# TCDM_03193, Clathrin heavy chain, Trypanosoma cruzi

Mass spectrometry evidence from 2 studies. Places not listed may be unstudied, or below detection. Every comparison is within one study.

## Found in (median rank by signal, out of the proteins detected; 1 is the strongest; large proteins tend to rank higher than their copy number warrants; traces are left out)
* cultured cells (Trypanosoma cruzi with Rattus norvegicus) — rank 8 of 3100 (1 study)
* cultured cells — rank 56 of 3400 (2 studies, 27 to 85)

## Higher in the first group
* amastigotes vs epimastigotes — Trypanosoma cruzi Sylvio X10 amastigotes purified from infected H9-C2 cardiomyocyte cultures vs Trypanosoma cruzi Sylvio X10 epimastigotes from axenic culture — 2.4× (n=4)